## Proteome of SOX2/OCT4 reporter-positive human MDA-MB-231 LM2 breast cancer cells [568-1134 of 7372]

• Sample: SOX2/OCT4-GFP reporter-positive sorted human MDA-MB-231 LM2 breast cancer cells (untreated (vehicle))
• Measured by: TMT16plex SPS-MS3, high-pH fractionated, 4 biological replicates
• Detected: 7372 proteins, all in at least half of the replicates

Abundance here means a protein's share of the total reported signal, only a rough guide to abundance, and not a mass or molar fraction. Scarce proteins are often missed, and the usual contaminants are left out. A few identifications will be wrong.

| Rank | Gene name | Share (%) |
| --- | --- | --- |
| 568 | PDLIM7 | 0.036 |
| 569 | PPP2R1A | 0.036 |
| 570 | PPP5C | 0.036 |
| 571 | TPX2 | 0.036 |
| 572 | ANKFY1 | 0.036 |
| 573 | PPID | 0.036 |
| 574 | LIMA1 | 0.036 |
| 575 | UGP2 | 0.036 |
| 576 | PRPF6 | 0.036 |
| 577 | RUVBL1 | 0.036 |
| 578 | LARP1 | 0.036 |
| 579 | RPL9 | 0.035 |
| 580 | CCAR2 | 0.035 |
| 581 | EIF2A | 0.035 |
| 582 | URB1 | 0.035 |
| 583 | TRIP10 | 0.035 |
| 584 | PNN | 0.035 |
| 585 | CDK11B | 0.035 |
| 586 | ATL3 | 0.035 |
| 587 | EIF3I | 0.035 |
| 588 | KIF11 | 0.035 |
| 589 | AHSA1 | 0.035 |
| 590 | RAP1GDS1 | 0.035 |
| 591 | NKRF | 0.035 |
| 592 | CLUH | 0.035 |
| 593 | TPM3 | 0.035 |
| 594 | CTNND1 | 0.035 |
| 595 | LARP4B | 0.035 |
| 596 | SCFD1 | 0.035 |
| 597 | ECE1 | 0.035 |
| 598 | MCM4 | 0.035 |
| 599 | CNN2 | 0.035 |
| 600 | SPEN | 0.035 |
| 601 | MCM6 | 0.035 |
| 602 | TRIP12 | 0.035 |
| 603 | KIF2C | 0.035 |
| 604 | UMPS | 0.035 |
| 605 | RRP12 | 0.035 |
| 606 | ATP6V1C1 | 0.035 |
| 607 | SIN3A | 0.035 |
| 608 | ERP29 | 0.034 |
| 609 | AP1G1 | 0.034 |
| 610 | BICD2 | 0.034 |
| 611 | GAPVD1 | 0.034 |
| 612 | ERO1A | 0.034 |
| 613 | KIF15 | 0.034 |
| 614 | WARS1 | 0.034 |
| 615 | DDX18 | 0.034 |
| 616 | NAT10 | 0.034 |
| 617 | EIF2S2 | 0.034 |
| 618 | GSTO1 | 0.034 |
| 619 | EHBP1 | 0.034 |
| 620 | FH | 0.034 |
| 621 | NOP58 | 0.034 |
| 622 | PUM1 | 0.034 |
| 623 | GFPT1 | 0.034 |
| 624 | IPO9 | 0.034 |
| 625 | SCRIB | 0.034 |
| 626 | RPL10A | 0.034 |
| 627 | AHNAK2 | 0.034 |
| 628 | HNRNPF | 0.034 |
| 629 | PRDX3 | 0.034 |
| 630 | PFAS | 0.034 |
| 631 | INPPL1 | 0.034 |
| 632 | MMP14 | 0.034 |
| 633 | FAM114A1 | 0.034 |
| 634 | WDR44 | 0.034 |
| 635 | NOLC1 | 0.034 |
| 636 | RPL19 | 0.034 |
| 637 | CRYBG3 | 0.034 |
| 638 | ARHGEF1 | 0.033 |
| 639 | NCAPH | 0.033 |
| 640 | GOLIM4 | 0.033 |
| 641 | RPS10 | 0.033 |
| 642 | ARHGAP18 | 0.033 |
| 643 | ALCAM | 0.033 |
| 644 | HSD17B11 | 0.033 |
| 645 | GPD2 | 0.033 |
| 646 | LRRFIP1 | 0.033 |
| 647 | MTDH | 0.033 |
| 648 | YBX1 | 0.033 |
| 649 | CRYBG1 | 0.033 |
| 650 | ANP32E | 0.033 |
| 651 | AFG3L2 | 0.033 |
| 652 | C14orf166 | 0.033 |
| 653 | JMJD1C | 0.033 |
| 654 | HERC4 | 0.033 |
| 655 | ARHGAP35 | 0.033 |
| 656 | POLR2B | 0.033 |
| 657 | PRPF4B | 0.033 |
| 658 | LAMA5 | 0.033 |
| 659 | U2AF2 | 0.033 |
| 660 | OPTN | 0.033 |
| 661 | DDX42 | 0.033 |
| 662 | OSBPL8 | 0.033 |
| 663 | STAM | 0.033 |
| 664 | SEC16A | 0.033 |
| 665 | TMPO | 0.033 |
| 666 | WAPAL | 0.033 |
| 667 | THBS1 | 0.033 |
| 668 | SLTM | 0.033 |
| 669 | HNRNPDL | 0.033 |
| 670 | ATRX | 0.033 |
| 671 | TJP1 | 0.033 |
| 672 | NHERF1 | 0.033 |
| 673 | ARHGAP5 | 0.033 |
| 674 | IMMT | 0.033 |
| 675 | VPS35 | 0.033 |
| 676 | TNFRSF21 | 0.033 |
| 677 | PSMC6 | 0.033 |
| 678 | GCC2 | 0.033 |
| 679 | DDX19A | 0.033 |
| 680 | FTSJ3 | 0.033 |
| 681 | PAPSS2 | 0.032 |
| 682 | AHCTF1 | 0.032 |
| 683 | STRAP | 0.032 |
| 684 | DKC1 | 0.032 |
| 685 | ARHGAP29 | 0.032 |
| 686 | RCN1 | 0.032 |
| 687 | IKBKAP | 0.032 |
| 688 | AKAP11 | 0.032 |
| 689 | DDX24 | 0.032 |
| 690 | IFI16 | 0.032 |
| 691 | LETM1 | 0.032 |
| 692 | RAD50 | 0.032 |
| 693 | SERBP1 | 0.032 |
| 694 | ANKRD17 | 0.032 |
| 695 | ARFGEF1 | 0.032 |
| 696 | RNF20 | 0.032 |
| 697 | ADK | 0.032 |
| 698 | RPL6 | 0.032 |
| 699 | GNB1 | 0.032 |
| 700 | STAM2 | 0.032 |
| 701 | FKBP5 | 0.032 |
| 702 | SLC25A5 | 0.032 |
| 703 | RPL18A | 0.032 |
| 704 | POLD1 | 0.032 |
| 705 | PDS5B | 0.032 |
| 706 | CHD8 | 0.032 |
| 707 | DOCK9 | 0.032 |
| 708 | EXOC7 | 0.032 |
| 709 | ADSS2 | 0.032 |
| 710 | UBA2 | 0.032 |
| 711 | ATP6V1A | 0.032 |
| 712 | CAMSAP1 | 0.032 |
| 713 | CIP2A | 0.032 |
| 714 | ITGAV | 0.032 |
| 715 | MAGED2 | 0.032 |
| 716 | PHIP | 0.032 |
| 717 | CAPRIN1 | 0.032 |
| 718 | TOR1AIP1 | 0.032 |
| 719 | SCP2 | 0.032 |
| 720 | IDH1 | 0.032 |
| 721 | PITRM1 | 0.032 |
| 722 | TRMT5 | 0.032 |
| 723 | SNRNP70 | 0.032 |
| 724 | NAP1L1 | 0.032 |
| 725 | SERPINB6 | 0.032 |
| 726 | RSF1 | 0.032 |
| 727 | ALDH7A1 | 0.031 |
| 728 | BIRC6 | 0.031 |
| 729 | PITPNB | 0.031 |
| 730 | CNDP2 | 0.031 |
| 731 | DBN1 | 0.031 |
| 732 | PSMD13 | 0.031 |
| 733 | PPA2 | 0.031 |
| 734 | SARS | 0.031 |
| 735 | USO1 | 0.031 |
| 736 | NDC80 | 0.031 |
| 737 | NUP160 | 0.031 |
| 738 | SERPINH1 | 0.031 |
| 739 | SYNJ2 | 0.031 |
| 740 | SEPTIN9 | 0.031 |
| 741 | HADHB | 0.031 |
| 742 | ALDH9A1 | 0.031 |
| 743 | LUZP1 | 0.031 |
| 744 | CAPZA1 | 0.031 |
| 745 | TNPO3 | 0.031 |
| 746 | ACADVL | 0.031 |
| 747 | ATXN2L | 0.031 |
| 748 | MAN2A1 | 0.031 |
| 749 | CUL1 | 0.031 |
| 750 | TWF1 | 0.031 |
| 751 | PRKCSH | 0.031 |
| 752 | DIAPH3 | 0.031 |
| 753 | VBP1 | 0.031 |
| 754 | ACTR2 | 0.031 |
| 755 | EIF3D | 0.031 |
| 756 | PPP2R5D | 0.031 |
| 757 | NPLOC4 | 0.031 |
| 758 | POLR1A | 0.031 |
| 759 | FXR1 | 0.031 |
| 760 | A0A384NPU5 | 0.031 |
| 761 | AIFM1 | 0.031 |
| 762 | AFG2A | 0.031 |
| 763 | IKBIP | 0.031 |
| 764 | ARID1A | 0.031 |
| 765 | MACROH2A1 | 0.031 |
| 766 | PRMT1 | 0.031 |
| 767 | APEH | 0.031 |
| 768 | CTTN | 0.031 |
| 769 | RAPH1 | 0.031 |
| 770 | YWHAG | 0.03 |
| 771 | DOCK4 | 0.03 |
| 772 | NUFIP2 | 0.03 |
| 773 | HARS1 | 0.03 |
| 774 | PPFIBP1 | 0.03 |
| 775 | PTPRE | 0.03 |
| 776 | PCNT | 0.03 |
| 777 | EIF3H | 0.03 |
| 778 | OGA | 0.03 |
| 779 | IGF2BP3 | 0.03 |
| 780 | RAN | 0.03 |
| 781 | TUBGCP2 | 0.03 |
| 782 | NOP56 | 0.03 |
| 783 | PPIB | 0.03 |
| 784 | SMS | 0.03 |
| 785 | CACYBP | 0.03 |
| 786 | ESYT1 | 0.03 |
| 787 | UFL1 | 0.03 |
| 788 | LRRC59 | 0.03 |
| 789 | MYO1C | 0.03 |
| 790 | KIAA1033 | 0.03 |
| 791 | LDLR | 0.03 |
| 792 | NCOR1 | 0.03 |
| 793 | DNAJA2 | 0.03 |
| 794 | SEC23B | 0.03 |
| 795 | DDX27 | 0.03 |
| 796 | ILK | 0.03 |
| 797 | PSMA6 | 0.03 |
| 798 | NOL11 | 0.03 |
| 799 | CUL3 | 0.03 |
| 800 | DIAPH2 | 0.029 |
| 801 | CD2AP | 0.029 |
| 802 | ABCE1 | 0.029 |
| 803 | RPS19 | 0.029 |
| 804 | CHD1 | 0.029 |
| 805 | MPRIP | 0.029 |
| 806 | TBC1D2 | 0.029 |
| 807 | IPO4 | 0.029 |
| 808 | SAMHD1 | 0.029 |
| 809 | ARHGEF2 | 0.029 |
| 810 | CAMSAP2 | 0.029 |
| 811 | BCAP31 | 0.029 |
| 812 | NANS | 0.029 |
| 813 | RPAP3 | 0.029 |
| 814 | GBE1 | 0.029 |
| 815 | PAFAH1B1 | 0.029 |
| 816 | ACSL5 | 0.029 |
| 817 | AQR | 0.029 |
| 818 | FYCO1 | 0.029 |
| 819 | DHX8 | 0.029 |
| 820 | TIMM44 | 0.029 |
| 821 | NACA | 0.029 |
| 822 | RPS6KA3 | 0.029 |
| 823 | CDC73 | 0.029 |
| 824 | DHX36 | 0.029 |
| 825 | GNL3L | 0.029 |
| 826 | EIF4B | 0.029 |
| 827 | THOC1 | 0.029 |
| 828 | CUL5 | 0.029 |
| 829 | CBX3 | 0.029 |
| 830 | CERT1 | 0.029 |
| 831 | ZMPSTE24 | 0.029 |
| 832 | STK10 | 0.029 |
| 833 | DEK | 0.029 |
| 834 | EXOC1 | 0.029 |
| 835 | CPD | 0.029 |
| 836 | EIF3M | 0.029 |
| 837 | YWHAB | 0.029 |
| 838 | RCC1 | 0.029 |
| 839 | TXLNA | 0.029 |
| 840 | MYO5A | 0.029 |
| 841 | SEC23IP | 0.029 |
| 842 | AP2A2 | 0.029 |
| 843 | MON2 | 0.029 |
| 844 | ATR | 0.029 |
| 845 | PLCB3 | 0.029 |
| 846 | GLUD1 | 0.029 |
| 847 | CAP2 | 0.029 |
| 848 | SDCBP | 0.029 |
| 849 | NSD2 | 0.029 |
| 850 | POLA1 | 0.029 |
| 851 | SAFB | 0.029 |
| 852 | BTAF1 | 0.029 |
| 853 | GSTM3 | 0.029 |
| 854 | A0A384MTS3 | 0.029 |
| 855 | PCBP2 | 0.029 |
| 856 | PRPF40A | 0.029 |
| 857 | CNN3 | 0.028 |
| 858 | ACAT1 | 0.028 |
| 859 | CHERP | 0.028 |
| 860 | NUP54 | 0.028 |
| 861 | G3BP1 | 0.028 |
| 862 | MCM7 | 0.028 |
| 863 | PALM2-AKAP2 | 0.028 |
| 864 | SMARCC1 | 0.028 |
| 865 | ZNF185 | 0.028 |
| 866 | RTF1 | 0.028 |
| 867 | PNP | 0.028 |
| 868 | TNS3 | 0.028 |
| 869 | INTS7 | 0.028 |
| 870 | PAPOLA | 0.028 |
| 871 | STMN1 | 0.028 |
| 872 | SLC3A2 | 0.028 |
| 873 | HMGB1 | 0.028 |
| 874 | EHBP1L1 | 0.028 |
| 875 | FAM21A | 0.028 |
| 876 | MYL12A | 0.028 |
| 877 | A0A384N6A4 | 0.028 |
| 878 | SART3 | 0.028 |
| 879 | PTPRF | 0.028 |
| 880 | RBMX | 0.028 |
| 881 | PGM3 | 0.028 |
| 882 | PIK3R4 | 0.028 |
| 883 | ATP5C1 | 0.028 |
| 884 | MDC1 | 0.028 |
| 885 | SPECC1L | 0.028 |
| 886 | LIG1 | 0.028 |
| 887 | API5 | 0.028 |
| 888 | RUFY1 | 0.028 |
| 889 | THOP1 | 0.028 |
| 890 | BAZ1A | 0.028 |
| 891 | DLGAP5 | 0.028 |
| 892 | SUPT5H | 0.028 |
| 893 | CALCOCO2 | 0.028 |
| 894 | WNK1 | 0.028 |
| 895 | BAG3 | 0.028 |
| 896 | PHGDH | 0.028 |
| 897 | DNAJC7 | 0.028 |
| 898 | ZMYND8 | 0.028 |
| 899 | TPM4 | 0.028 |
| 900 | PHB2 | 0.028 |
| 901 | PARD3 | 0.028 |
| 902 | CLASP1 | 0.028 |
| 903 | CAPN1 | 0.027 |
| 904 | ACO1 | 0.027 |
| 905 | SH3KBP1 | 0.027 |
| 906 | NLN | 0.027 |
| 907 | UBAP2 | 0.027 |
| 908 | OTUD4 | 0.027 |
| 909 | AP1B1 | 0.027 |
| 910 | SAMD9 | 0.027 |
| 911 | NUP88 | 0.027 |
| 912 | MT2A | 0.027 |
| 913 | NOP2 | 0.027 |
| 914 | ZNFX1 | 0.027 |
| 915 | DPP9 | 0.027 |
| 916 | RPL17 | 0.027 |
| 917 | KDELC2 | 0.027 |
| 918 | TRAPPC8 | 0.027 |
| 919 | RABEP1 | 0.027 |
| 920 | EFL1 | 0.027 |
| 921 | NUP133 | 0.027 |
| 922 | KLC2 | 0.027 |
| 923 | UBR2 | 0.027 |
| 924 | KDM1A | 0.027 |
| 925 | ASH2L | 0.027 |
| 926 | ANXA7 | 0.027 |
| 927 | CCN1 | 0.027 |
| 928 | HK2 | 0.027 |
| 929 | CEP250 | 0.027 |
| 930 | CRNKL1 | 0.027 |
| 931 | TNRC6B | 0.027 |
| 932 | CEP55 | 0.027 |
| 933 | SH3GL1 | 0.027 |
| 934 | RAD23B | 0.027 |
| 935 | NCAPD3 | 0.027 |
| 936 | RAB7A | 0.027 |
| 937 | PSMD14 | 0.027 |
| 938 | RPL12 | 0.027 |
| 939 | CTPS1 | 0.027 |
| 940 | DHX16 | 0.027 |
| 941 | ANXA3 | 0.027 |
| 942 | RPN2 | 0.027 |
| 943 | GBP1 | 0.027 |
| 944 | RO60 | 0.027 |
| 945 | GNAS | 0.027 |
| 946 | PC | 0.026 |
| 947 | TBCD | 0.026 |
| 948 | IL6ST | 0.026 |
| 949 | PSMD5 | 0.026 |
| 950 | SEC63 | 0.026 |
| 951 | PPP4R1 | 0.026 |
| 952 | KDM5C | 0.026 |
| 953 | PSMD6 | 0.026 |
| 954 | ZC3HAV1 | 0.026 |
| 955 | FNBP1 | 0.026 |
| 956 | MICAL2 | 0.026 |
| 957 | UBTF | 0.026 |
| 958 | RASA1 | 0.026 |
| 959 | RBM12 | 0.026 |
| 960 | RNF40 | 0.026 |
| 961 | PSMD12 | 0.026 |
| 962 | PBRM1 | 0.026 |
| 963 | CCDC93 | 0.026 |
| 964 | ACOT7 | 0.026 |
| 965 | ELAC2 | 0.026 |
| 966 | BMS1 | 0.026 |
| 967 | GSN | 0.026 |
| 968 | SEC23A | 0.026 |
| 969 | ENO2 | 0.026 |
| 970 | SEC24D | 0.026 |
| 971 | SMARCA4 | 0.026 |
| 972 | GOLGA3 | 0.026 |
| 973 | AKT1 | 0.026 |
| 974 | GLRX3 | 0.026 |
| 975 | RCN2 | 0.026 |
| 976 | EFHD2 | 0.026 |
| 977 | SHCBP1 | 0.026 |
| 978 | WBP11 | 0.026 |
| 979 | TMOD3 | 0.026 |
| 980 | CDCP1 | 0.026 |
| 981 | PPFIA1 | 0.026 |
| 982 | VCPIP1 | 0.026 |
| 983 | RCC2 | 0.026 |
| 984 | MTHFD1L | 0.026 |
| 985 | GOLGA2 | 0.026 |
| 986 | DDX20 | 0.026 |
| 987 | LYAR | 0.026 |
| 988 | RPS6 | 0.026 |
| 989 | USP14 | 0.026 |
| 990 | POGZ | 0.026 |
| 991 | ITGA1 | 0.026 |
| 992 | EPS15 | 0.026 |
| 993 | WDR62 | 0.026 |
| 994 | MDH1 | 0.026 |
| 995 | WDR3 | 0.026 |
| 996 | HNRNPA3 | 0.026 |
| 997 | GNE | 0.026 |
| 998 | NUP50 | 0.026 |
| 999 | ALDH18A1 | 0.026 |
| 1000 | LCP1 | 0.026 |
| 1001 | RDX | 0.026 |
| 1002 | PLCG1 | 0.026 |
| 1003 | NAA10 | 0.026 |
| 1004 | CUX1 | 0.026 |
| 1005 | TSG101 | 0.026 |
| 1006 | TBC1D15 | 0.026 |
| 1007 | PPL | 0.026 |
| 1008 | UTP6 | 0.026 |
| 1009 | SET | 0.026 |
| 1010 | CHMP4B | 0.026 |
| 1011 | CDC37 | 0.026 |
| 1012 | UGDH | 0.026 |
| 1013 | HP1BP3 | 0.026 |
| 1014 | TMEM2 | 0.026 |
| 1015 | RIC8A | 0.026 |
| 1016 | CEBPZ | 0.026 |
| 1017 | NCEH1 | 0.026 |
| 1018 | EHD4 | 0.026 |
| 1019 | PHB | 0.025 |
| 1020 | ADAM9 | 0.025 |
| 1021 | EHD2 | 0.025 |
| 1022 | RACGAP1 | 0.025 |
| 1023 | PRXL2A | 0.025 |
| 1024 | SRSF3 | 0.025 |
| 1025 | DHFR | 0.025 |
| 1026 | NHLRC2 | 0.025 |
| 1027 | SMARCA1 | 0.025 |
| 1028 | H2AX | 0.025 |
| 1029 | TES | 0.025 |
| 1030 | FAM50A | 0.025 |
| 1031 | FAM120B | 0.025 |
| 1032 | TUFM | 0.025 |
| 1033 | TRIM16 | 0.025 |
| 1034 | RUVBL2 | 0.025 |
| 1035 | C3 | 0.025 |
| 1036 | PIK3C2A | 0.025 |
| 1037 | GRSF1 | 0.025 |
| 1038 | PPP1R10 | 0.025 |
| 1039 | TRMT10C | 0.025 |
| 1040 | FMC1 | 0.025 |
| 1041 | DARS1 | 0.025 |
| 1042 | RBM25 | 0.025 |
| 1043 | TMX3 | 0.025 |
| 1044 | IFIT5 | 0.025 |
| 1045 | GPHN | 0.025 |
| 1046 | ACTR10 | 0.025 |
| 1047 | ETFA | 0.025 |
| 1048 | UNC13D | 0.025 |
| 1049 | PABPC4 | 0.025 |
| 1050 | SUGT1 | 0.025 |
| 1051 | SRGAP2 | 0.025 |
| 1052 | SCRN1 | 0.025 |
| 1053 | NEMF | 0.025 |
| 1054 | DNTTIP2 | 0.025 |
| 1055 | OCIAD2 | 0.025 |
| 1056 | ATXN2 | 0.025 |
| 1057 | ARMC6 | 0.025 |
| 1058 | NAPA | 0.025 |
| 1059 | SCAF11 | 0.025 |
| 1060 | NAA25 | 0.025 |
| 1061 | TCEA1 | 0.025 |
| 1062 | A0A384MTY2 | 0.025 |
| 1063 | FXR2 | 0.025 |
| 1064 | SEPT11 | 0.025 |
| 1065 | S100A11 | 0.025 |
| 1066 | SAE1 | 0.025 |
| 1067 | TMED10 | 0.025 |
| 1068 | DDX39A | 0.025 |
| 1069 | SQRDL | 0.025 |
| 1070 | ZFYVE16 | 0.025 |
| 1071 | AKR1A1 | 0.025 |
| 1072 | REXO2 | 0.025 |
| 1073 | BUB1B | 0.024 |
| 1074 | PRKAG1 | 0.024 |
| 1075 | EIF2S1 | 0.024 |
| 1076 | DNAJC3 | 0.024 |
| 1077 | SUCLG1 | 0.024 |
| 1078 | DLD | 0.024 |
| 1079 | RASAL2 | 0.024 |
| 1080 | PDXDC1 | 0.024 |
| 1081 | PES1 | 0.024 |
| 1082 | EIF2S3 | 0.024 |
| 1083 | KPNA2 | 0.024 |
| 1084 | FUS | 0.024 |
| 1085 | KPNA6 | 0.024 |
| 1086 | COPS2 | 0.024 |
| 1087 | RAPGEF6 | 0.024 |
| 1088 | CAT | 0.024 |
| 1089 | RTN4 | 0.024 |
| 1090 | RAB2A | 0.024 |
| 1091 | SPAG1 | 0.024 |
| 1092 | CSTF3 | 0.024 |
| 1093 | PARK7 | 0.024 |
| 1094 | ASPH | 0.024 |
| 1095 | SRPRA | 0.024 |
| 1096 | CKAP2 | 0.024 |
| 1097 | PSME2 | 0.024 |
| 1098 | CAB39 | 0.024 |
| 1099 | KIF1B | 0.024 |
| 1100 | CDV3 | 0.024 |
| 1101 | DIP2B | 0.024 |
| 1102 | ABCC1 | 0.024 |
| 1103 | RAB10 | 0.024 |
| 1104 | LUC7L3 | 0.024 |
| 1105 | PPIH | 0.024 |
| 1106 | HGS | 0.024 |
| 1107 | USP47 | 0.024 |
| 1108 | SPTLC2 | 0.024 |
| 1109 | NMD3 | 0.024 |
| 1110 | KYAT3 | 0.024 |
| 1111 | RBM10 | 0.024 |
| 1112 | FLOT2 | 0.024 |
| 1113 | SDHA | 0.024 |
| 1114 | XAB2 | 0.024 |
| 1115 | NCOA4 | 0.024 |
| 1116 | FUBP1 | 0.024 |
| 1117 | IRGQ | 0.024 |
| 1118 | SNW1 | 0.024 |
| 1119 | RPL36A | 0.024 |
| 1120 | HTT | 0.024 |
| 1121 | PUS7 | 0.024 |
| 1122 | ABR | 0.024 |
| 1123 | SLC25A3 | 0.024 |
| 1124 | SCYL2 | 0.024 |
| 1125 | RPS18 | 0.024 |
| 1126 | MTA2 | 0.024 |
| 1127 | AP1M1 | 0.024 |
| 1128 | KIF13B | 0.024 |
| 1129 | PFKL | 0.024 |
| 1130 | BCR | 0.024 |
| 1131 | APP | 0.024 |
| 1132 | TOMM34 | 0.024 |
| 1133 | RECQL | 0.024 |
| 1134 | RPRD2 | 0.024 |